Schizosaccharomyces pombe Glutathione S-transferase 2 (gst2)

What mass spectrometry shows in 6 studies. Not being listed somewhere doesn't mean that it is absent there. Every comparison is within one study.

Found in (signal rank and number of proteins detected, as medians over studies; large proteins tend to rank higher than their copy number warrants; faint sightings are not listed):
- cultured cells  rank 540 of 1800 (4 studies, 270 to 2200)

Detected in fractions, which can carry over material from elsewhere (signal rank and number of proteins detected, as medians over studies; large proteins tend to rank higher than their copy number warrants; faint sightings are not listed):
- cultured cells, culture medium  rank 530 of 2800 (1 study)

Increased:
- phosphate-free medium for 8 h vs before starvation — Schizosaccharomyces pombe whole-cell lysates — 2.7×
- phosphate-free medium for 12 h vs before starvation — Schizosaccharomyces pombe whole-cell lysates — 3.2×
- phosphate-free medium for 24 h vs before starvation — Schizosaccharomyces pombe whole-cell lysates — 4×
- phosphate starvation for 12 h vs phosphate-replete medium — culture medium of Schizosaccharomyces pombe cells grown in defined synthetic medium for 12 h — 6.2× (n=3)